**Stx17 (Syntaxin-17) in Rattus norvegicus**

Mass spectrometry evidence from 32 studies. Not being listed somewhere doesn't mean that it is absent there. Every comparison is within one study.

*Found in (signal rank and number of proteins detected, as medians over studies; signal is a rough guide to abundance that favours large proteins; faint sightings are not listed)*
- INS-1E cells — #2400 of 10000 (1 study)
- testis — #1700 of 2900 (3 studies, 1700 to 3800)
- spermatocytes — #2100 of 4300 (1 study)
- spermatids — #2100 of 4200 (1 study)
- spleen — #1800 of 2600 (1 study)
- liver — #2200 of 3500 (8 studies, middle half 1400 to 2200)
- kidney tubules — #3000 of 5900 (1 study)
- cerebellar white matter — #2800 of 4900 (1 study)
- cerebellum molecular layer — #3000 of 5100 (1 study)
- submandibular gland — #2900 of 4700 (1 study)
- heart — #3500 of 6500 (2 studies, 3000 to 4000)
- spinal cord — #3400 of 6000 (2 studies, 3300 to 3400)
- right ventricle — #3200 of 5300 (1 study)
- left ventricle — #3300 of 5400 (1 study)
- trigeminal ganglion — #3100 of 4800 (1 study)
- kidney — #3900 of 7300 (3 studies, 2000 to 4500)
- NR8383 cells — #3600 of 6000 (1 study)
- INS-1 cells — #3300 of 5000 (1 study)
- nucleus accumbens — #3600 of 5900 (2 studies, 2500 to 4700)
- left atrium — #3600 of 5600 (1 study)
- primitive heart tube — #4100 of 7100 (1 study)
- neurointermediate lobe of pituitary — #4200 of 7400 (2 studies, 4000 to 4400)
- bone marrow mesenchymal stromal cells — #4200 of 7300 (1 study)
- right atrium — #3800 of 5700 (1 study)
- hippocampus — #4900 of 8500 (2 studies, 4700 to 5100)
- heart primordium — #4500 of 7200 (1 study)

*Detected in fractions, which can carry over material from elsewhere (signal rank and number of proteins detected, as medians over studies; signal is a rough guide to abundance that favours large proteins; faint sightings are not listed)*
- brain, synaptic vesicles — #770 of 3200 (1 study)
- INS-1E cells, membranes — #2200 of 9300 (1 study)

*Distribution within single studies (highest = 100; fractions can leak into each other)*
- fractions of INS-1E cells: membranes 100, whole 81, nucleus 42, cytoplasm 41

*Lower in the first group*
- membrane-enriched fraction of rat L6 myoblast cell line differentiated into myotubes; 3 days of differentiation vs undifferentiated myoblasts: 1.4-fold (n=3)
- membrane-enriched fraction of rat L6 myoblast cell line differentiated into myotubes; 7-day myotubes vs undifferentiated myoblasts: 1.4-fold (n=3)

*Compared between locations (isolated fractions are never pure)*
- Rattus norvegicus INS-1E cells; cytoplasm vs total lysate: 2.4-fold lower (n=3)
- Rattus norvegicus INS-1E cells; nucleus vs total lysate: 2-fold lower (n=3)
- Rattus norvegicus; tubules vs glomeruli, after ex vivo perifusion: 7.2-fold higher (n=3)